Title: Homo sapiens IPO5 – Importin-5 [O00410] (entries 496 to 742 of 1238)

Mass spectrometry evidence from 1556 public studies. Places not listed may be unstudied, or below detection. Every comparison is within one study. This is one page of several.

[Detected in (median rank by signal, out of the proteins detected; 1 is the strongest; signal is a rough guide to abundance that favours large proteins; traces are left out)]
  blood outgrowth endothelial cells | #910 of 8300 (1 study)
  RH36 cells | #660 of 4300 (1 study)
  peripheral blood leukocytes | #640 of 4100 (1 study)
  ES-2 cells | #700 of 4800 (1 study)
  Mast97 cells | #950 of 8700 (1 study)
  articular chondrocytes | #640 of 4000 (2 studies, 450 to 830)
  lymph node perfusate | #390 of 1500 (1 study)
  endothelial colony forming cells | #930 of 8300 (1 study)
  HGEK-16 gingival keratinocytes (Homo sapiens with Aggregatibacter aphrophilus with Aggregatibacter actinomycetemcomitans) | #590 of 3300 (1 study)
  cerebral thrombus | #240 of 530 (1 study)
  thymus | #560 of 3100 (1 study)
  A549-ACE2 cells | #770 of 5700 (3 studies, 170 to 800)
  iPSC-derived neural stem cells | #400 of 1500 (1 study)
  Caki-2 cells | #470 of 2100 (2 studies, 330 to 610)
  Huh7 cells (Homo sapiens with SARS coronavirus) | #830 of 6500 (1 study)
  BEAS-2B cells | #520 of 2500 (3 studies, 260 to 880)
  bone marrow leukemic blasts | #480 of 2200 (1 study)
  MEG-01 cells | #890 of 7300 (2 studies, 450 to 1300)
  HMEC-1 cells | #600 of 3300 (1 study)
  iPSC-derived neural stem cells (Homo sapiens with Zika virus) | #410 of 1500 (1 study)
  imBMEP-A cells | #630 of 3500 (1 study)
  HGEK-16 gingival keratinocytes (Homo sapiens with Aggregatibacter actinomycetemcomitans) | #610 of 3300 (1 study)
  CD8+ CAR-T cells | #850 of 6400 (1 study)
  BT-20 cells | #830 of 6000 (2 studies, 550 to 1100)
  inner annulus fibrosus | #340 of 970 (1 study)
  C-33 A cells | #400 of 1400 (1 study)
  jejunal enteroids | #880 of 6700 (1 study)
  teratoma | #630 of 3400 (1 study)
  CD4+ T cells | #780 of 5200 (4 studies, 620 to 1100)
  MDA-MB-436 cells | #440 of 1600 (1 study)
  KCNR cells | #1000 of 8700 (1 study)
  exocrine pancreas | #830 of 5800 (2 studies, 760 to 900)
  red blood cells | #300 of 760 (5 studies, 160 to 380)
  A549-ACE2 cells (Homo sapiens with Severe acute respiratory syndrome-related coronavirus) | #820 of 5700 (1 study)
  ABC-1 cells | #630 of 3300 (1 study)
  germinal vesicle oocytes | #850 of 6000 (1 study)
  neuroepithelial stem cells | #630 of 3200 (1 study)
  Calu-3 cells (Homo sapiens with Severe acute respiratory syndrome coronavirus 2) | #960 of 7400 (4 studies, 800 to 2300)
  astrocytes (Homo sapiens with Human immunodeficiency virus 1 with Severe acute respiratory syndrome coronavirus 2) | #830 of 5600 (1 study)
  HK-2 cells (Homo sapiens with Severe acute respiratory syndrome coronavirus 2) | #730 of 4300 (1 study)
  pericytes (Homo sapiens with Severe acute respiratory syndrome coronavirus 2) | #900 of 6500 (1 study)
  midbrain organoids | #740 of 4400 (2 studies, 240 to 1200)
  endometrial stromal cells | #400 of 1300 (1 study)
  2-cell embryo | #870 of 6100 (1 study)
  MDA-MB-415 cells | #710 of 4000 (1 study)
  regulatory T cells | #630 of 3100 (1 study)
  heart left ventricle | #630 of 3100 (5 studies, 530 to 1800)
  pancreatic cancer cells | #890 of 6300 (3 studies, 530 to 1100)
  pancreas | #760 of 4500 (5 studies, 710 to 2200)
  liver metastasis | #950 of 7000 (1 study)
  paraganglioma | #670 of 3500 (1 study)
  CD4+CCR6+ T cells | #800 of 5000 (1 study)
  interventricular septum | #840 of 5400 (1 study)
  synovial membrane | #950 of 7000 (1 study)
  ventricular zone | #580 of 2600 (1 study)
  iPSC-derived neural stem cells (Homo sapiens with Dengue virus) | #440 of 1500 (1 study)
  air-liquid interface bronchial epithelial cultures (Homo sapiens with Rhinovirus C) | #500 of 1900 (1 study)
  KMS-34 cells | #780 of 4700 (1 study)
  T47D cells | #750 of 4300 (8 studies, middle half 550 to 960)
  iPSC-derived cardioids | #780 of 4600 (1 study)
  hepatocyte-like cells | #660 of 3300 (1 study)
  OMM2.5 cells | #670 of 3400 (1 study)
  pericytes | #940 of 6500 (1 study)
  kidney tubulointerstitium | #960 of 6800 (1 study)
  pancreatic neuroendocrine neoplasm | #980 of 7000 (1 study)
  platelets | #670 of 3300 (6 studies, 340 to 1100)
  cartilage chondrocytes | #650 of 3100 (1 study)
  diffuse intrinsic pontine glioma cells | #600 of 2600 (1 study)
  meningioma | #550 of 2100 (1 study)
  AMO-1 cells | #740 of 3900 (2 studies, 580 to 900)
  SK-MEL-28 cells | #990 of 7000 (2 studies, 720 to 1300)
  esophagus | #690 of 3400 (5 studies, 300 to 1900)
  HCT-15 cells | #910 of 5900 (2 studies, 480 to 1300)
  HGEK-16 gingival keratinocytes (Homo sapiens with Aggregatibacter aphrophilus) | #700 of 3300 (1 study)
  ReN-derived astrocytes | #580 of 2300 (1 study)
  dentate gyrus | #840 of 4900 (1 study)
  skin-derived mast cells | #770 of 4100 (1 study)
  iPSC-derived microglia | #970 of 6500 (3 studies, 380 to 1200)
  double-positive cells | #920 of 5800 (1 study)
  QH cells | #720 of 3500 (1 study)
  HD-MB03 cells | #800 of 4300 (2 studies, 760 to 840)
  coronary artery endothelial cells | #760 of 3900 (4 studies, 140 to 1900)
  trophectoderm-like cells | #1100 of 8600 (1 study)
  iPSC-derived dopaminergic neurons | #1100 of 8800 (1 study)
  ERα-CALUX cells | #840 of 4700 (1 study)
  NCI-H838 cells | #690 of 3100 (1 study)
  451Lu cells | #780 of 4000 (1 study)
  cytotrophoblast progenitor cells | #670 of 2900 (1 study)
  KM12 cells | #920 of 5500 (2 studies, 610 to 1200)
  lung tumor | #860 of 4700 (5 studies, 130 to 2600)
  HGEK-16 gingival keratinocytes | #700 of 3100 (1 study)
  MCF-7 cells | #800 of 4100 (34 studies, middle half 480 to 970)
  myotubes | #630 of 2500 (3 studies, 270 to 660)
  temporal lobe | #770 of 3800 (1 study)
  U251 cells | #930 of 5400 (3 studies, 200 to 1100)
  CD3+ T cells | #700 of 3100 (1 study)
  MCF10A cells | #850 of 4500 (10 studies, middle half 230 to 980)
  breast tumor | #810 of 4100 (7 studies, 700 to 2700)
  pancreatic islets | #870 of 4700 (3 studies, 790 to 1200)
  mobilized peripheral blood CD34+ cells | #1200 of 8300 (1 study)
  JHOC-5 cells | #1100 of 6900 (2 studies, 830 to 1300)
  colon mucosa | #780 of 3700 (4 studies, 760 to 1100)
  conventional CD4+ T cells | #700 of 3000 (1 study)
  dorsolateral prefrontal cortex | #680 of 2800 (1 study)
  craniopharyngioma | #780 of 3600 (1 study)
  PANC-1 and stellate cell co-culture | #610 of 2200 (1 study)
  HEL cells | #960 of 5500 (1 study)
  bile duct | #880 of 4600 (1 study)
  colon submucosa/wall | #720 of 3000 (1 study)
  proximal tubular epithelial cells | #1000 of 6400 (1 study)
  colon organoids | #760 of 3300 (3 studies, 370 to 1300)
  peripheral blood mononuclear cells | #1000 of 6100 (4 studies, 400 to 1400)
  luminal progenitor cells | #1000 of 5800 (1 study)
  blood platelets | #580 of 1900 (3 studies, 420 to 910)
  breast | #1000 of 5900 (3 studies, 940 to 1200)
  OCI cells | #710 of 2900 (1 study)
  MDA-MB-435 cells | #600 of 2000 (1 study)
  DAOY cells | #1000 of 5900 (2 studies, 570 to 1500)
  SK-N-BE(2)-C cells | #910 of 4700 (1 study)
  prostate tumor orthograft (Homo sapiens with Mus musculus) | #730 of 3000 (1 study)
  H460 cells | #940 of 4800 (2 studies, 780 to 1100)
  MAST109 cells | #1300 of 8700 (1 study)
  subcutaneous adipose tissue | #760 of 3100 (4 studies, 440 to 1800)
  SiHa cells | #520 of 1400 (1 study)
  prostate cancer organoids | #1200 of 7100 (1 study)
  testicular peritubular cells | #700 of 2600 (2 studies, 630 to 770)
  limbal epithelial stem cells | #890 of 4100 (1 study)
  CD4+ CAR-T cells | #1000 of 5100 (1 study)
  WM-266-4 cells | #690 of 2500 (1 study)
  frontal cortex | #830 of 3500 (6 studies, 220 to 1200)
  visceral adipose tissue | #660 of 2300 (3 studies, 560 to 890)
  iPSC-derived midbrain dopaminergic neurons | #1200 of 6800 (2 studies, 800 to 1500)
  pancreatic ductal adenocarcinoma xenograft (Homo sapiens with Mus musculus) | #740 of 2800 (1 study)
  thyroid gland | #910 of 4100 (2 studies, 770 to 1000)
  medulla oblongata | #770 of 2900 (1 study)
  temporal cortex | #990 of 4800 (2 studies, 880 to 1100)
  tumor | #1100 of 6200 (1 study)
  NUGC-4 cells | #700 of 2300 (1 study)
  KM12C cells | #1200 of 6800 (1 study)
  skeletal muscle fibers | #670 of 2200 (7 studies, 380 to 800)
  left ventricle | #1000 of 5000 (5 studies, 400 to 1400)
  kidney cortex | #1000 of 4600 (2 studies, 720 to 1300)
  brainstem organoids | #800 of 3000 (1 study)
  astrocytes | #930 of 4000 (3 studies, 860 to 2000)
  head and neck squamous cell carcinoma tumor | #1400 of 9200 (1 study)
  kidney organoids | #910 of 3800 (2 studies, 780 to 1000)
  brain | #1000 of 4700 (5 studies, 560 to 1200)
  WI-38 cells | #740 of 2500 (1 study)
  olfactory bulb | #820 of 3000 (2 studies, 370 to 1300)
  skeletal muscle | #680 of 2100 (17 studies, middle half 470 to 930)
  HCC38 cells | #460 of 960 (1 study)
  cardiac organoids | #1100 of 5200 (2 studies, 820 to 1400)
  cerebral cortex | #1100 of 5500 (5 studies, 650 to 2000)
  bone marrow plasma cells | #1100 of 4900 (2 studies, 640 to 1500)
  AML cells | #1200 of 6000 (3 studies, 900 to 1200)
  LNCaP AI cells | #1200 of 6700 (1 study)
  leukemic stem/progenitor cells | #1400 of 7800 (1 study)
  pancreatic β-like cell spheroids | #750 of 2400 (1 study)
  amygdala | #640 of 1700 (1 study)
  HEK293T cells (Homo sapiens with Human immunodeficiency virus 2) | #440 of 820 (1 study)
  KM12SM cells | #1300 of 6700 (1 study)
  glioblastoma tumor | #860 of 3100 (1 study)
  epidermis of skin equivalent | #940 of 3700 (1 study)
  SU-DIPGXIII cells | #790 of 2600 (1 study)
  CFPAC-1 cells | #740 of 2300 (1 study)
  femoral artery | #940 of 3600 (1 study)
  low-grade serous ovarian carcinoma cell lines | #1200 of 5500 (1 study)
  3D bone model | #910 of 3300 (1 study)
  nasal epithelium ALI culture (Homo sapiens with Severe acute respiratory syndrome coronavirus 2) | #1000 of 4300 (1 study)
  MD55A3 cells | #1400 of 7700 (1 study)
  adipose tissue mast cells | #860 of 3000 (1 study)
  macrophages | #960 of 3600 (2 studies, 930 to 990)
  ovarian carcinoma | #1100 of 4400 (1 study)
  HEK293A cells | #1100 of 4400 (1 study)
  neurons | #1200 of 5800 (1 study)
  blood neutrophils | #1000 of 3800 (9 studies, middle half 960 to 1200)
  cerebellar cortex | #620 of 1500 (1 study)
  H1975 cells | #890 of 3000 (1 study)
  nasal epithelium ALI culture | #1100 of 4300 (1 study)
  MUTZ-3 cells | #1100 of 4200 (1 study)
  CHP-212 cells | #720 of 1900 (1 study)
  tonsil | #990 of 3600 (2 studies, 770 to 1200)
  tear fluid | #900 of 3000 (3 studies, 840 to 2000)
  skin organoid epidermis | #1400 of 7100 (1 study)
  monocytes (Homo sapiens with Zika virus) | #880 of 2800 (1 study)
  LGG275 astrocytoma cells | #1200 of 5300 (1 study)
  tumor interstitial fluid | #620 of 1400 (2 studies, 320 to 920)
  cardiac microtissue | #960 of 3300 (1 study)
  carotid atherosclerotic plaque | #920 of 3000 (2 studies, 790 to 1100)
  bone marrow | #1000 of 3800 (2 studies, 780 to 1300)
  uterosacral ligament | #500 of 870 (1 study)
  dermal interstitial fluid | #600 of 1300 (1 study)
  skin mast cells | #920 of 2900 (1 study)
  menstrual blood-derived mesenchymal stem cells | #610 of 1300 (1 study)
  adrenal medulla | #850 of 2400 (1 study)
  colon | #1200 of 4400 (6 studies, 540 to 1800)
  type 2 skeletal muscle fibers | #770 of 1900 (1 study)
  chronic lymphocytic leukemia cells | #1100 of 3800 (3 studies, 530 to 1200)
  BeWo b30 cells | #1100 of 4000 (1 study)
  left atrium | #1300 of 5300 (1 study)
  HSC-6 cells | #1000 of 3200 (1 study)
  Huh7 cells (Homo sapiens with Zika virus) | #760 of 1800 (1 study)
  soleus muscle | #1200 of 4700 (2 studies, 990 to 1500)
  mural thrombus | #750 of 1700 (1 study)
  oral squamous cell carcinoma tissue | #740 of 1700 (1 study)
  NIH:OVCAR-3 cells | #1300 of 4900 (1 study)
  infrarenal aorta | #880 of 2300 (1 study)
  umbilical cord blood | #850 of 2200 (1 study)
  RMG-1 cells | #920 of 2500 (1 study)
  pelvis | #1300 of 5400 (1 study)
  CaOV3 cells | #1300 of 5000 (1 study)
  OE33 cells | #1200 of 4600 (2 studies, 1100 to 1300)
  dermis | #920 of 2500 (2 studies, 410 to 1400)
  muscle-tendon tissue | #1000 of 3000 (1 study)
  cortical plate | #940 of 2600 (1 study)
  left atrial appendage | #870 of 2200 (1 study)
  temporal artery | #1200 of 4200 (1 study)
  CD8+ T cell clones | #990 of 2800 (1 study)
  mammary xenograft tumor (Homo sapiens with Mus musculus) | #1700 of 8100 (1 study)
  C3A cells | #1100 of 3400 (1 study)
  occipital cortex | #1200 of 3800 (1 study)
  white matter | #840 of 2000 (6 studies, 280 to 1300)
  N/TERT-1 keratinocytes | #1600 of 6900 (1 study)
  uterine fluid | #940 of 2400 (1 study)
  vertebra | #1400 of 5700 (1 study)
  occipital artery | #1200 of 4200 (1 study)
  OMM2.3 cells | #1100 of 3300 (1 study)
  H1944 cells | #990 of 2700 (1 study)
  HBLAK cells | #950 of 2400 (1 study)
  liver | #1300 of 4700 (20 studies, middle half 920 to 1800)
  HCA2 fibroblasts | #860 of 2000 (1 study)
  right ventricle myocardium | #1000 of 2600 (1 study)
  right atrium | #1400 of 5200 (2 studies, 1200 to 1600)
  endometrium | #1200 of 4000 (1 study)
  metastatic tumor | #900 of 2100 (1 study)
  THP-1 cells (Homo sapiens with Mycobacterium marinum) | #1100 of 3100 (1 study)
  AML blasts | #1500 of 5800 (2 studies, 690 to 2300)
  ascending colon | #940 of 2300 (1 study)
  NCH82 cells | #1000 of 2600 (1 study)
  differentiated neurons | #1100 of 3200 (1 study)
  alveolar type 2 epithelial cells | #1000 of 2600 (1 study)
  3D intestinal model | #660 of 1100 (1 study)
  choroid plexus organoids | #1600 of 6300 (1 study)
  Calu-3 cells | #1800 of 7400 (2 studies, 1100 to 2400)
  parietal cortex | #1200 of 3700 (1 study)
  Huh7 cells (Homo sapiens with Poliovirus) | #860 of 1800 (1 study)
  differentiated SH-SY5Y cells | #750 of 1300 (1 study)